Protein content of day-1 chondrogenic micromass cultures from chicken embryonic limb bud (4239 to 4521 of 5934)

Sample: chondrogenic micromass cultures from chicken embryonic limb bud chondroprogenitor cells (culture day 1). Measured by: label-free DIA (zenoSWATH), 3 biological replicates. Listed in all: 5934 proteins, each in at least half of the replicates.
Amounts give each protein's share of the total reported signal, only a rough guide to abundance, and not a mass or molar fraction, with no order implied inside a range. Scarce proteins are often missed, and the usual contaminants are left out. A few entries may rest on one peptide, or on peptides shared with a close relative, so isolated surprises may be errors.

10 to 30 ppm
- GABA(A) receptor-associated protein (A0A0A7TWA5)
- Pyr_redox_2 domain-containing protein (A0A1D5P3J7)
- Uncharacterized protein (A0A1D5P6F2)
- Mex-3 RNA binding family member B (A0A1D5PTU4)
- Uncharacterized protein (A0A3Q2TYZ7)
- Uncharacterized protein (A0A3Q2U0S5)
- Rhodanese domain-containing protein (A0A3Q2U1Z7)
- Uncharacterized protein (A0A3Q2U6N6)
- Creatine kinase (A0A3Q2U807)
- Uncharacterized protein (A0A3Q3ALC8)
- Uncharacterized protein (ABCC3)
- Uncharacterized protein (ABI2)
- Acetylcholinesterase (ACHE)
- Uncharacterized protein (ACOT7)
- Acetyl-coenzyme A synthetase (ACSS1A)
- Adenosine aminohydrolase (ADA)
- RNA-specific Adenosine deaminase Transcript variant M (ADAR)
- Protein argonaute-2 (AGO2)
- PlsC domain-containing protein (AGPAT5)
- GDP-Man:Man(3)GlcNAc(2)-PP-Dol alpha-1,2-mannosyltransferase (ALG11)
- Angiomotin_C domain-containing protein (AMOT)
- Apoptotic protease-activating factor 1 (APAF1)
- AH domain-containing protein (ARFIP2)
- Uncharacterized protein (ARHGEF17)
- Sulfatase domain-containing protein (ARSA)
- Bromo domain-containing protein (ATAD2)
- Uncharacterized protein (ATF1)
- Calcium-transporting ATPase (ATP2C1)
- Aurora kinase (AURKB)
- Bardet-Biedl syndrome 2 protein homolog (BBS2)
- BCS1-like protein (BCS1L)
- Biliverdin reductase A (BLVRA)
- Uncharacterized protein (BRD2)
- CP070 protein (C11H16orf70)
- Glycoprotein-N-acetylgalactosamine 3-beta-galactosyltransferase 1 (C1GALT1)
- C2 domain-containing protein (C2CD5)
- C6orf203 homolog (C3H6ORF203)
- Uncharacterized protein (C5H14orf1)
- Uncharacterized protein (CAB39L)
- Uncharacterized protein (CABIN1)
- SKICH domain-containing protein (CALCOCO2)
- Calcium/calmodulin-dependent protein kinase (CAMK2B)
- Calcium-activated neutral proteinase 2 (CAPN2)
- Coiled-coil domain-containing protein 80 (CCDC80)
- G2/mitotic-specific cyclin-B3 (CCNB3)
- Uncharacterized protein (CHCHD6)
- Protein kinase domain-containing protein (CLK1)
- N-acylneuraminate cytidylyltransferase (CMAS)
- Uncharacterized protein (CNOT4)
- Component of oligomeric Golgi complex 3 (COG3)
- Component of oligomeric Golgi complex 4 (COG4)
- Conserved oligomeric Golgi complex subunit 8 (COG8)
- Collagen alpha-1(IX) chain (COL9A1)
- Uncharacterized protein (CPNE9)
- MIF4G domain-containing protein (CTIF)
- RNA helicase (DDX28)
- Protein DENND6A (DENND6A)
- Uncharacterized protein (DHRS3)
- Uncharacterized protein (DHRSX)
- Diablo homolog, mitochondrial (DIABLO)
- Uncharacterized protein (DLGAP4)
- J domain-containing protein (DNAJC5)
- Protein DPCD (DPCD)
- Dihydropyrimidine dehydrogenase (DPYD)
- D-aminoacyl-tRNA deacylase (DTD1)
- Dus domain-containing protein (DUS1L)
- E2F transcription factor 4 (E2F4)
- Eukaryotic translation initiation factor 2D (EIF2D)
- Uncharacterized protein (ELL)
- Elongator complex protein 4 (ELP4)
- Uncharacterized protein (EMILIN2)
- Epithelial membrane protein 2 (EMP2)
- Uncharacterized protein (ENDOD1)
- Uncharacterized protein (EP400)
- Epoxide hydrolase (EPHX1L)
- Ena/VASP-like protein (EVL)
- Uncharacterized protein (EXT1)
- Junctional adhesion molecule 1 (F11R)
- Cytochrome b5 heme-binding domain-containing protein (FADS1)
- BRCA1-A complex subunit Abraxas 1 (FAM175A)
- DUF4097 domain-containing protein (FAM185A)
- FAM193_C domain-containing protein (FAM193B)
- Uncharacterized protein (FAM234A)
- UDENN domain-containing protein (FAM45A)
- Uncharacterized protein (FBLIM1)
- F-box domain-containing protein (FBXL20)
- Uncharacterized protein (FBXO44)
- WD_REPEATS_REGION domain-containing protein (FBXW9)
- Fibroblast growth factor receptor (FGFR2)
- FAD synthase (FLAD1)
- Protein FMC1 homolog (FMC1)
- DAO domain-containing protein (FOXRED1)
- Frizzled-related protein 1 (FRZB)
- Uncharacterized protein (FXR1)
- Frizzled-1 (FZD1)
- Glucose-6-phosphatase (G6PC3)
- Non-lysosomal glucosylceramidase (GBA2)
- GYF domain-containing protein (GIGYF2)
- Uncharacterized protein (GLMP)
- Uncharacterized protein (GPM6B)
- GPN-loop GTPase (GPN1)
- Uncharacterized protein (GSDMA)
- Transcription initiation factor IIE subunit alpha (GTF2E1)
- Histone deacetylase (HDAC8)
- HECT domain-containing protein (HECTD4)
- Uncharacterized protein (HIC2)
- Protein HIRA (HIRA)
- 3-hydroxy-3-methylglutaryl coenzyme A reductase (HMGCR)
- Transcription factor Hoxa11 (Hoxa11)
- Uncharacterized protein (HTRA1)
- Interferon-related developmental regulator 1 (IFR1)
- Uncharacterized protein (INF2)
- IRF-2BP1_2 domain-containing protein (IRF2BP2)
- Interferon stimulated exonuclease gene 20 like 2 (ISG20L2)
- BTB domain-containing protein (KBTBD2)
- BTB domain-containing protein (KCTD1)
- Fmp27_GFWDK domain-containing protein (KIAA0100)
- Uncharacterized protein (KIF13A)
- Kinesin-like protein (KIF23)
- BTB domain-containing protein (KLHL18)
- Lethal(3)malignant brain tumor-like protein 2 (L3MBTL2)
- Beta-lactamase-like protein 2 (LACTB2)
- Low-density lipoprotein receptor (LDLR)
- BRICHOS domain-containing protein (LECT1)
- PCI domain-containing protein (LENG8)
- Protein lin-28 homolog B (LIN28B)
- WH2 domain-containing protein (LMOD3)
- Uncharacterized protein (LOC100857850)
- Tryptophanyl-tRNA synthetase (LOC101750690)
- Uncharacterized protein (LOC107049953)
- EH domain containing 2 (LOC107049991)
- DNA-directed RNA polymerase III subunit RPC3 (LOC107050951)
- Uncharacterized protein (LOC416055)
- Uncharacterized protein (LOC420562)
- Lysophosphatidic acid receptor 1 (LPAR1)
- Uncharacterized protein (LRRFIP1)
- Uncharacterized protein (LSM14A)
- Tyrosine-protein kinase (LYN)
- Abhydrolase_2 domain-containing protein (LYPLAL1)
- Uncharacterized protein (LYRM7)
- Amine oxidase (MAOA)
- Uncharacterized protein (MAP1A)
- Mediator of RNA polymerase II transcription subunit 13 (MED13)
- Mediator of RNA polymerase II transcription subunit 15 (MED15)
- Mediator of RNA polymerase II transcription subunit 8 (MED8)
- MADS-box domain-containing protein (MEF2A)
- Uncharacterized protein (METTL15P1)
- Methyltransferase-like protein 9 (METTL9)
- Uncharacterized protein (MICU2)
- 55 kDa erythrocyte membrane protein (MPP1)
- Uncharacterized protein (MTFR1L)
- RF_PROK_I domain-containing protein (MTRF1L)
- MABP domain-containing protein (MVB12B)
- Myosin-binding protein C, cardiac-type (MYBPC3)
- Myosin light chain kinase, smooth muscle (MYLK)
- N-acetyltransferase domain-containing protein (NAA30)
- NAD kinase 2, mitochondrial (NADK2)
- Fe_hyd_SSU domain-containing protein (NARFL)
- Neurochondrin (NCDN)
- Nucleic_acid_bd domain-containing protein (NCOA6)
- Methyltransf_11 domain-containing protein (NDUFAF5)
- Complex I-9kD (NDUFV3)
- HECT-type E3 ubiquitin transferase (NEDD4L)
- Protein kinase domain-containing protein (NEK1)
- Uncharacterized protein (NEO1)
- Nuclear factor 1 (NFIB)
- ANK_REP_REGION domain-containing protein (NFKBIB)
- Peptidase_M3 domain-containing protein (NLN)
- Uncharacterized protein (NR2F6)
- Nudix hydrolase domain-containing protein (NUDT5)
- Uncharacterized protein (NVL)
- AAA_16 domain-containing protein (ORC5)
- Oxysterol-binding protein (OSBPL1A)
- Serine/threonine-protein kinase PAK 3 (PAK3)
- Rhomboid domain-containing protein (PARL)
- Uncharacterized protein (PATZ1)
- RING-type domain-containing protein (PCGF6)
- CTP:phosphoethanolamine cytidylyltransferase (PCYT2)
- Uncharacterized protein (PDPR)
- PDZ domain-containing protein 11 (PDZD11)
- 6-phosphofructo-2-kinase (PFKFB4L)
- Post-GPI attachment to proteins factor 1 (PGAP1)
- Uncharacterized protein (PGM2L1)
- Phosphatidylinositol 4-kinase type 2 (PI4K2A)
- Non-specific serine/threonine protein kinase (PIK3R4)
- Phospholipase B-like (PLBD1)
- N-fatty-acyl-amino acid synthase/hydrolase PM20D1 (PM20D1)
- Uncharacterized protein (PNKP)
- RNA_pol_L_2 domain-containing protein (POLR1D)
- Ribonuclease P protein subunit p29 (POP4)
- POU domain protein (POU4F1)
- LRRNT domain-containing protein (PRELP)
- Protein kinase C (PRKCA)
- Prosaposin (PSAP)
- TYR_PHOSPHATASE_2 domain-containing protein (PTP4A3)
- Protein-tyrosine-phosphatase (PTPRF)
- PUM-HD domain-containing protein (PUM2)
- Core-binding factor beta (Q8QGE8)
- Paired-related homeobox (Q8UVD3)
- Delta-9 desaturase (Q9YGM2)
- Uncharacterized protein (RAB19)
- Ras-related protein Rab (RAB32)
- Uncharacterized protein (RALGPS2)
- Ribokinase (RBKS)
- Uncharacterized protein (RBMS2)
- GOLD domain-containing protein (RCJMB04_11m4)
- GM2 ganglioside activator (RCJMB04_14a17)
- CNH domain-containing protein (RCJMB04_19c15)
- Zinc finger and BTB domain containing 2 (RCJMB04_22k16)
- WD repeat and FYVE domain-containing protein 1 (RCJMB04_30j20)
- GRAM domain-containing protein (RCJMB04_4c7)
- PHD-type domain-containing protein (RCJMB04_5h22)
- Exostosin GT47 domain-containing protein (RCJMB04_7p22)
- HAUS6_N domain-containing protein (RCJMB04_9g9)
- Uncharacterized protein (RETSAT)
- Protein RFT1 homolog (RFT1)
- Gluconolactonase (RGN)
- Non-specific serine/threonine protein kinase (RIOK1)
- Retinaldehyde-binding protein 1 (RLBP1)
- RING-type domain-containing protein (RNF175)
- Protein MGR2 homolog (ROMO1)
- Receptor tyrosine kinase-like orphan receptor 2 (ROR1)
- Uncharacterized protein (RRP36)
- Reticulon (RTN1)
- Uncharacterized protein (SCO2)
- Uncharacterized protein (SCRN2)
- Succinate dehydrogenase [ubiquinone] cytochrome b small subunit (SDHD)
- Signal peptidase complex catalytic subunit SEC11 (SEC11C)
- Longin domain-containing protein (SEC22A)
- Uncharacterized protein (SLC25A21)
- Uncharacterized protein (SLC25A25)
- AMP-binding domain-containing protein (SLC27A1)
- Pectoralis cationic amino acid transporter-1 (SLC7A1)
- Protein SMG8 (SMG8)
- Transcription factor Sp3 (SP3)
- Maspardin (SPG21)
- B30.2/SPRY domain-containing protein (SPRYD3)
- Uncharacterized protein (SQSTM1)
- ST3 beta-galactoside alpha-2,3-sialyltransferase 1 (ST3GAL1)
- Suppressor of tumorigenicity 7 protein-like (ST7L)
- MPN domain-containing protein (STAMBP)
- SAM domain-containing protein (STIM2)
- PHB domain-containing protein (STOM)
- Uncharacterized protein (STXBP3)
- Uncharacterized protein (TEX264)
- TLC domain-containing protein 1 (TLCD1)
- TLDc domain-containing protein (TLDC1)
- Translation machinery-associated protein 16 (TMA16)
- GOLD domain-containing protein (TMED3)
- Dolichyl-diphosphooligosaccharide--protein glycosyltransferase subunit TMEM258 (TMEM258)
- Uncharacterized protein (TMEM38B)
- Macoilin (TMEM57)
- Transmembrane protein 68 (TMEM68)
- Dolichyl-phosphate-mannose--protein mannosyltransferase (TMTC4)
- Tumor necrosis factor alpha-induced protein 8 (TNFAIP8)
- Troponin T, cardiac muscle isoforms (TNNT2)
- C3H1-type domain-containing protein (TOE1)
- DNA topoisomerase 2 (TOP2A)
- HMG box domain-containing protein (TOX3)
- RRM domain-containing protein (TRMT2A)
- tRNA (guanine(37)-N1)-methyltransferase (TRMT5)
- Rap-GAP domain-containing protein (TSC2)
- Protein TSSC4 (TSSC4)
- TPR_REGION domain-containing protein (TTC4)
- Connectin (TTN)
- tRNA wybutosine-synthesizing protein 5 (TYW5)
- NEDD8-conjugating enzyme UBE2F (UBE2F)
- UBC core domain-containing protein (UBE2J1)
- UBC core domain-containing protein (UBE2U)
- Uncharacterized protein (UBL7)
- E3 ubiquitin-protein ligase (UBR2)
- Uridine-cytidine kinase (UCK2)
- UEV domain-containing protein (UEVLD)
- Uncharacterized protein (URI1)
- Uncharacterized protein (VPS26A)
- Uncharacterized protein (VPS33A)
- Uncharacterized protein (VWA8)
- CCHC-type domain-containing protein (ZCCHC24)
- Palmitoyltransferase (ZDHHC13)
- Zinc finger CCCH-type with G patch domain-containing protein (ZGPAT)
- Uncharacterized protein (ZNF423)
- Uncharacterized protein (ZNF532)
- Uncharacterized protein (ZNF740)